Title: Protein changes in 72 h mouse gastruloids relative to undifferentiated ES cells (rows 1–282 of 1130)

Gastruloids were formed by aggregating a few hundred mouse ES cells in N2B27 and adding the GSK3 inhibitor CHIR99021 at 48 h to activate Wnt signalling, which triggers a gastrulation-like programme. At 72 h the aggregates have spent one day under this stimulus; they are compared with the ES cells, grown in serum and LIF, from which they were made.

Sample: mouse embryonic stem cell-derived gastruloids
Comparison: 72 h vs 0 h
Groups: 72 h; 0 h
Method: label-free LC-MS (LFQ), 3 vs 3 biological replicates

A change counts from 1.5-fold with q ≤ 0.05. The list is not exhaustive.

Of 4908 proteins tested, 492 were higher and 638 lower in “72 h” than in “0 h”.

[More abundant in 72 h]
Retinol-binding protein 1 (Rbp1): 15×; DNA (cytosine-5)-methyltransferase 3B (Dnmt3b): 8.5×; Cullin-7 (Cul7): 6.7×; Zyxin (Zyx): 5.5×; Cellular retinoic acid-binding protein 2 (Crabp2): 5.4×; Polypyrimidine tract-binding protein 2 (Ptbp2): 5.1×; Dihydropyrimidinase-related protein 5 (Dpysl5): 4.9×; Proteasome maturation protein (Pomp): 4.4×; Carbonyl reductase [NADPH] 3 (Cbr3): 4.2×; Unconventional myosin-X (Myo10): 4.2×.
Kinesin-like protein KIF1A (Kif1a): 4.1×; Inactive tyrosine-protein kinase 7 (Ptk7): 3.9×; Gap junction alpha-1 protein (Gja1): 3.9×; Serine/threonine-protein kinase PAK 1 (Pak1): 3.9×; Acyl-CoA 6-desaturase (Fads2): 3.9×; 1-phosphatidylinositol 4,5-bisphosphate phosphodiesterase gamma-2 (Plcg2): 3.8×; Nodal (Nodal): 3.8×; Ornithine aminotransferase, mitochondrial (Oat): 3.7×; Adapter Sh3bgrl (Sh3bgrl): 3.7×; PCNA-associated factor (Pclaf): 3.6×.
RNA-binding protein 3 (Rbm3): 3.6×; Stearoyl-CoA desaturase 2 (Scd2/Scd3): 3.5×; Myristoylated alanine-rich C-kinase substrate (Marcks): 3.5×; Peroxidasin homolog (Pxdn): 3.5×; Dihydropyrimidinase-related protein 1 (Crmp1): 3.5×; Carbonic anhydrase 2 (Ca2): 3.4×; Selenoprotein H (Selenoh): 3.4×; Lysosomal Pro-X carboxypeptidase (Prcp): 3.3×; Chromobox protein homolog 2 (Cbx2): 3.3×; E3 ubiquitin-protein ligase RLIM (Rlim): 3.3×.
Embigin (Emb): 3.3×; Sterol O-acyltransferase 1 (Soat1): 3.2×; High mobility group nucleosome-binding domain-containing protein 5 (Hmgn5): 3.2×; Thioredoxin reductase-like selenoprotein T (Selenot): 3.2×; Poly(rC)-binding protein 4 (Pcbp4): 3.1×; DNA (cytosine-5)-methyltransferase 3A (Dnmt3a): 3×; Triple functional domain protein (Trio): 3×; Microtubule-associated protein RP/EB family member 2 (Mapre2): 3×; Ribosome quality control complex subunit TCF25 (Tcf25): 3×; Adenylyltransferase and sulfurtransferase MOCS3 (Mocs3): 3×.
EEF1A lysine methyltransferase 1 (Eef1akmt1): 2.9×; Dihydropyrimidinase-related protein 2 (Dpysl2): 2.9×; mRNA decay activator protein ZFP36L2 (Zfp36l2): 2.9×; Deoxyuridine 5'-triphosphate nucleotidohydrolase (Dut): 2.9×; Cysteine-rich PDZ-binding protein (Cript): 2.9×; Glutathione peroxidase 1 (Gpx1): 2.8×; Plastin-3 (Pls3): 2.8×; Lipolysis-stimulated lipoprotein receptor (Lsr): 2.8×; Immunity-related GTPase family M protein 1 (Irgm1): 2.8×; Trans-1,2-dihydrobenzene-1,2-diol dehydrogenase (Dhdh): 2.8×.
Glutaminase kidney isoform, mitochondrial (Gls): 2.8×; Fatty acid synthase (Fasn): 2.8×; Breast cancer anti-estrogen resistance protein 1 (Bcar1): 2.7×; Prostaglandin reductase 1 (Ptgr1): 2.7×; Lanosterol 14-alpha demethylase (Cyp51a1): 2.7×; ADP-ribosylation factor GTPase-activating protein 2 (Arfgap2): 2.6×; Thioredoxin reductase 1, cytoplasmic (Txnrd1): 2.6×; Probable helicase senataxin (Setx): 2.6×; Melanoma-associated antigen D1 (Maged1): 2.6×; NPC intracellular cholesterol transporter 1 (Npc1): 2.6×.
Prolow-density lipoprotein receptor-related protein 1 (Lrp1): 2.5×; Rho GTPase-activating protein 35 (Arhgap35): 2.5×; BEN domain-containing protein 3 (Bend3): 2.5×; Long-chain fatty acid transport protein 3 (Slc27a3): 2.5×; Four and a half LIM domains protein 3 (Fhl3): 2.5×; Alpha- and gamma-adaptin-binding protein p34 (Aagab): 2.5×; Zinc finger protein 428 (Znf428): 2.5×; Eukaryotic translation initiation factor 1 (Eif1/Eif1b): 2.4×; Tpm2 protein (Tpm2): 2.4×; DBF4-type zinc finger-containing protein 2 homolog (Zdbf2): 2.4×.

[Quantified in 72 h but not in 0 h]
Phospholysine phosphohistidine inorganic pyrophosphate phosphatase (Lhpp): 3/3 replicates; Vertnin (Vrtn): 3/3 replicates; Polyunsaturated fatty acid lipoxygenase ALOX15 (Alox15): 3/3 replicates; 3-beta-hydroxysteroid-Delta(8),Delta(7)-isomerase (Ebp): 3/3 replicates; Sal-like protein 2 (Sall2): 3/3 replicates; DNA-directed RNA polymerases I, II, and III subunit RPABC5 (Polr2l): 3/3 replicates; Guanylate-binding protein 2 (Gbp2): 3/3 replicates; Dedicator of cytokinesis protein 11 (Dock11): 3/3 replicates; Sortilin (Sort1): 3/3 replicates; Glypican-1 (Gpc1): 3/3 replicates; Serine/threonine-protein kinase pim-2 (Pim2): 3/3 replicates; Prominin-1 (Prom1): 3/3 replicates; Endoplasmic reticulum aminopeptidase 1 (Erap1): 3/3 replicates; Ganglioside-induced differentiation-associated protein 1-like 1 (Gdap1l1): 3/3 replicates; Proteasome subunit beta type-8 (Psmb8): 3/3 replicates; Ornithine decarboxylase (Odc1): 3/3 replicates; Neuronal cell adhesion molecule (Nrcam): 3/3 replicates; Divergent protein kinase domain 2A (Dipk2a): 3/3 replicates; Zinc finger protein ZIC 2 (Zic2): 3/3 replicates; N-acetylgalactosaminyltransferase 7 (Galnt7): 3/3 replicates; FRAS1-related extracellular matrix protein 2 (Frem2): 3/3 replicates; Mitochondrial dicarboxylate carrier (Slc25a10): 3/3 replicates; TRPM8 channel-associated factor 1 (Tcaf1): 3/3 replicates; Cyclin-dependent kinase inhibitor 1 (Cdkn1a): 3/3 replicates; Protogenin (Prtg): 3/3 replicates; ORM1-like protein 1 (Ormdl1): 3/3 replicates; Mitochondrial import inner membrane translocase subunit Tim21 (Timm21): 3/3 replicates; Protein mono-ADP-ribosyltransferase PARP9 (Parp9): 3/3 replicates; Mitogen-activated protein kinase kinase kinase 20 (Map3k20): 3/3 replicates; Collagen triple helix repeat-containing protein 1 (Cthrc1): 3/3 replicates.
Polyadenylate-binding protein-interacting protein 2B (Paip2b): 3/3 replicates; C-type mannose receptor 2 (Mrc2): 3/3 replicates; Follistatin (Fst): 3/3 replicates; G1/S-specific cyclin-D1 (Ccnd1): 3/3 replicates; Fructose-1,6-bisphosphatase 1 (Fbp1): 3/3 replicates; MAP7 domain-containing protein 1 (Map7d1): 3/3 replicates; Histone-lysine N-methyltransferase SUV39H1 (Suv39h1): 3/3 replicates; Intraflagellar transport protein 22 homolog (Ift22): 3/3 replicates; Nicotinamide/nicotinic acid mononucleotide adenylyltransferase 1 (Nmnat1): 3/3 replicates; Ciliary neurotrophic factor receptor subunit alpha (Cntfr): 3/3 replicates; UDP-GlcNAc:betaGal beta-1,3-N-acetylglucosaminyltransferase 7 (B3gnt7): 3/3 replicates; Actin, alpha cardiac muscle 1 (Actc1/Acta1/Acta2): 3/3 replicates; E3 ubiquitin-protein ligase DTX3L (Dtx3l): 3/3 replicates; Nuclear receptor coactivator 2 (Ncoa2): 3/3 replicates; PDZ domain-containing protein 11 (Pdzd11): 3/3 replicates; Zinc finger protein 385A (Znf385a): 3/3 replicates; Transcription initiation factor TFIID subunit 12 (Taf12): 3/3 replicates; Coiled-coil domain-containing protein 93 (Ccdc93): 3/3 replicates; 3-hydroxy-3-methylglutaryl-coenzyme A reductase (Hmgcr): 3/3 replicates; Histone-lysine N-methyltransferase SETD7 (Setd7): 3/3 replicates; SH3 domain-containing kinase-binding protein 1 (Sh3kbp1): 3/3 replicates; Acyl-CoA-binding domain-containing protein 6 (Acbd6): 3/3 replicates; Frizzled-7 (Fzd7): 3/3 replicates; Trophoblast glycoprotein (Tpbg): 3/3 replicates; Type 2 phosphatidylinositol 4,5-bisphosphate 4-phosphatase (Pip4p2): 3/3 replicates; tRNA pseudouridine(38/39) synthase (Pus3): 3/3 replicates; Armadillo repeat-containing X-linked protein 2 (Armcx2): 3/3 replicates; Syndecan-4 (Sdc4): 3/3 replicates; Coiled-coil domain-containing protein 85C (Ccdc85c): 3/3 replicates; Interleukin-17 receptor D (Il17rd): 3/3 replicates.
Death-associated protein kinase 1 (Dapk1): 3/3 replicates; Tumor necrosis factor receptor superfamily member 10B (Tnfrsf10b): 3/3 replicates; Guanylate-binding protein 3 (Gbp3): 3/3 replicates; Glutathione peroxidase 2 (Gpx2): 3/3 replicates; Carbonic anhydrase 3 (Ca3): 3/3 replicates; Kelch-like ECH-associated protein 1 (Keap1): 3/3 replicates; Polypeptide N-acetylgalactosaminyltransferase 3 (Galnt3): 3/3 replicates; Thioredoxin reductase 2, mitochondrial (Txnrd2): 3/3 replicates; Neuron navigator 2 (Nav2): 3/3 replicates; Mediator of RNA polymerase II transcription subunit 10 (Med10): 3/3 replicates; Zinc finger protein 266 (Zfp266): 3/3 replicates.

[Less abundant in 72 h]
Steroid hormone receptor ERR2 (Esrrb): 97×; AHNAK nucleoprotein (Ahnak): 65×; Unconventional myosin-XVIIIa (Myo18a): 44×; Lymphocyte antigen 75 (Ly75): 43×; Myoferlin (Myof): 41×; Prelamin-A/C (Lmna): 39×; Fibronectin (Fn1): 16×; Bromodomain adjacent to zinc finger domain protein 1A (Baz1a): 15×; Basal cell adhesion molecule (Bcam): 14×; Methylcytosine dioxygenase TET1 (Tet1): 12×; Germ cell nuclear acidic protein (Gcna): 10×; CD9 antigen (Cd9): 10×; Protein cordon-bleu (Cobl): 9.4×; Mast/stem cell growth factor receptor Kit (Kit): 9.3×; Sodium-coupled neutral amino acid transporter 4 (Slc38a4): 8.7×; Zinc finger protein 57 (Zfp57): 7.8×; N-acetylneuraminate lyase (Npl): 7.5×; Septin-1 (Septin1): 7.1×; Aldehyde dehydrogenase X, mitochondrial (Aldh1b1): 6.8×; Fatty acid-binding protein, heart (Fabp3): 6.6×; Thioredoxin-interacting protein (Txnip): 6.5×; Claudin-4 (Cldn4): 6.3×; Procollagen-lysine,2-oxoglutarate 5-dioxygenase 1 (Plod1): 6.2×; Smoothelin-like protein 2 (Smtnl2): 6.1×; Expressed sequence AU018091 (AU018091): 6.1×; Basement membrane-specific heparan sulfate proteoglycan core protein (Hspg2): 6×; Clathrin light chain B (Cltb): 5.9×.
ATP-dependent 6-phosphofructokinase, platelet type (Pfkp): 5.8×; Transcription factor SOX-2 (Sox2): 5.8×; Heat shock protein beta-1 (Hspb1): 5.7×; Thiosulfate sulfurtransferase (Tst): 5.7×; Adenylate kinase 4, mitochondrial (Ak4): 5.5×; Ensconsin (Map7): 5.2×; Putative helicase MOV-10 (Mov10): 5.1×; F-box only protein 2 (Fbxo2): 5.1×; Cystathionine gamma-lyase (Cth): 5×; F-box only protein 15 (Fbxo15): 4.9×; Tubulin alpha-3 chain (Tuba3a): 4.8×; Scm polycomb group protein like 2 (Scml2): 4.8×; Developmental pluripotency-associated protein 5A (Dppa5a): 4.6×; Platelet endothelial cell adhesion molecule (Pecam1): 4.4×; Medium-chain acyl-CoA ligase ACSF2, mitochondrial (Acsf2): 4.4×; Creatine kinase B-type (Ckb): 4.3×; N-lysine methyltransferase SETD6 (Setd6): 4.3×; Solute carrier family 2, facilitated glucose transporter member 3 (Slc2a3): 4.2×; Centrosomal protein of 55 kDa (Cep55): 4.2×; Tubulin beta-2B chain (Tubb2b): 4.1×; Putative hydrolase DDAH2 (Ddah2): 4.1×; Extended synaptotagmin-1 (Esyt1): 4.1×; Ubiquitin carboxyl-terminal hydrolase 28 (Usp28): 4×; Unconventional myosin-Ic (Myo1c): 4×; Cell surface A33 antigen (Gpa33): 4×; Uridine phosphorylase 1 (Upp1): 3.9×; Inositol-tetrakisphosphate 1-kinase (Itpk1): 3.9×.
Recombining binding protein suppressor of hairless (Rbpj): 3.8×; LLGL scribble cell polarity complex component 2 (Llgl2): 3.8×; Annexin A2 (Anxa2): 3.8×; Abasic site processing protein HMCES (Hmces): 3.8×; Epoxide hydrolase 1 (Ephx1): 3.7×; Dual specificity protein phosphatase (Pyst3): 3.7×; Mitochondrial carnitine/acylcarnitine carrier protein (Slc25a20): 3.6×; Signal transducer and activator of transcription 3 (Stat3): 3.5×; Filamin-B (Flnb): 3.5×; Developmental pluripotency-associated protein 4 (Dppa4): 3.4×; Metal-response element-binding transcription factor 2 (Mtf2): 3.4×; NFATC2-interacting protein (Nfatc2ip): 3.4×; 3-ketoacyl-CoA thiolase, mitochondrial (Acaa2): 3.4×; 3-hydroxyisobutyrate dehydrogenase, mitochondrial (Hibadh): 3.3×; Gelsolin (Gsn): 3.3×; Inactive peptidyl-prolyl cis-trans isomerase FKBP6 (Fkbp6): 3.3×.

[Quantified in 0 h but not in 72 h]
Protein-glutamine gamma-glutamyltransferase 2 (Tgm2): 3/3 replicates; LINE-1 retrotransposable element ORF1 protein (Lire1): 3/3 replicates; Chromodomain-helicase-DNA-binding protein 2 (Chd2): 3/3 replicates; Nidogen-1 (Nid1): 3/3 replicates; Isochorismatase domain-containing protein 2A (Isoc2a): 3/3 replicates; Intercellular adhesion molecule 1 (Icam1): 3/3 replicates; TU4 isoform A (Triml2): 3/3 replicates; Flotillin-1 (Flot1): 3/3 replicates; Calpain-5 (Capn5): 3/3 replicates; MORC family CW-type zinc finger protein 1 (Morc1): 3/3 replicates; Serpinb6c protein (Serpinb6c): 3/3 replicates.
T-cell leukemia/lymphoma protein 1A (Tcl1a): 3/3 replicates; CHCH domain-containing protein (Chchd10): 3/3 replicates; Myb-related protein B (Mybl2): 3/3 replicates; N(G),N(G)-dimethylarginine dimethylaminohydrolase 1 (Ddah1): 3/3 replicates; Leukocyte elastase inhibitor A (Serpinb1a): 3/3 replicates; Beta-parvin (Parvb): 3/3 replicates; High affinity cationic amino acid transporter 1 (Slc7a1): 3/3 replicates; NADH dehydrogenase [ubiquinone] 1 beta subcomplex subunit 7 (Ndufb7): 3/3 replicates; Choline transporter-like protein 1 (Slc44a1): 3/3 replicates; Neprilysin (Mme): 3/3 replicates; Asparaginyl-tRNA synthetase (Nars2): 3/3 replicates.
Phospholipid scramblase 1 (Plscr1): 3/3 replicates; Predicted gene 17067 (Gm17067): 3/3 replicates; Delta(3,5)-Delta(2,4)-dienoyl-CoA isomerase, mitochondrial (Ech1): 3/3 replicates; Histone acetyltransferase KAT6B (Kat6b): 3/3 replicates; DNA-directed RNA polymerases I, II, and III subunit RPABC4 (Polr2k): 3/3 replicates; Calretinin (Calb2): 3/3 replicates; Shugoshin 2A (Sgo2a): 3/3 replicates; Teratocarcinoma-derived growth factor (Cripto): 3/3 replicates; Deleted in azoospermia-like (Dazl): 3/3 replicates; SPARC (Sparc): 3/3 replicates; L-fucose dehydrogenase (Hsd17b14): 3/3 replicates.
Signal-induced proliferation-associated 1-like protein 2 (Sipa1l2): 3/3 replicates; Inactive serine/threonine-protein kinase TEX14 (Tex14): 3/3 replicates; Nuclear receptor subfamily 0 group B member 1 (Nr0b1): 3/3 replicates; 1-acyl-sn-glycerol-3-phosphate acyltransferase beta (Agpat2): 3/3 replicates; Protein tyrosine phosphatase domain-containing protein 1 (Ptpdc1): 3/3 replicates; Acetyl-coenzyme A synthetase, cytoplasmic (Acss2): 3/3 replicates; Aurora kinase C (Aurkc): 3/3 replicates; SUN domain-containing protein 2 (Sun2): 3/3 replicates; DNA-binding protein RFX2 (Rfx2): 3/3 replicates; PDZ and LIM domain protein 4 (Pdlim4): 3/3 replicates; Antiviral innate immune response receptor RIG-I (Rigi): 3/3 replicates.
Tyrosine-protein kinase HCK (Hck): 3/3 replicates; Cytosolic 10-formyltetrahydrofolate dehydrogenase (Aldh1l1): 3/3 replicates; T-box transcription factor TBX3 (Tbx3): 3/3 replicates; Smoothelin (Smtn): 3/3 replicates; Krueppel-like factor 5 (Klf5): 3/3 replicates; Vitamin K-dependent protein S (Pros1): 3/3 replicates; Cohesin subunit SA-3 (Stag3): 3/3 replicates; DNA repair protein RAD51 homolog 3 (Rad51c): 3/3 replicates; Calmegin (Clgn): 3/3 replicates; Arginine-hydroxylase NDUFAF5, mitochondrial (Ndufaf5): 3/3 replicates; Transcription factor EB (Tfeb): 3/3 replicates.
Zinc finger CCHC domain-containing protein 9 (Zcchc9): 3/3 replicates; 5-hydroxyisourate hydrolase (Urah): 3/3 replicates; KH domain-containing protein 3 (Khdc3): 3/3 replicates; 5'-AMP-activated protein kinase catalytic subunit alpha-2 (Prkaa2): 3/3 replicates; Single Ig IL-1-related receptor (Sigirr): 3/3 replicates; F-box only protein 6 (Fbxo6): 3/3 replicates; Beta-mannosidase (Manba): 3/3 replicates; Chromodomain Y-like protein (Cdyl): 3/3 replicates; Agrin (Agrn): 3/3 replicates; Transcription factor SOX-15 (Sox15): 3/3 replicates; Threonine synthase-like 2 (Thnsl2): 3/3 replicates.
PALM2-AKAP2 fusion protein (Pakap): 3/3 replicates; GDP-fucose protein O-fucosyltransferase 2 (Pofut2): 3/3 replicates; Pleckstrin homology domain-containing family G member 5 (Plekhg5): 3/3 replicates; Auxilin (Dnajc6): 3/3 replicates; Secernin-1 (Scrn1): 3/3 replicates.

Nodal, a key signal of the primitive streak, rises along with retinoid-handling proteins Rbp1 and Crabp2 and neural-associated Kif1a, Dpysl5 and Crmp1. Sox2, Esrrb, Zfp57 and Tet1 decline, reflecting loss of the pluripotent state. Whole aggregates mix several emerging cell types, so changes can come from shifts in their proportions.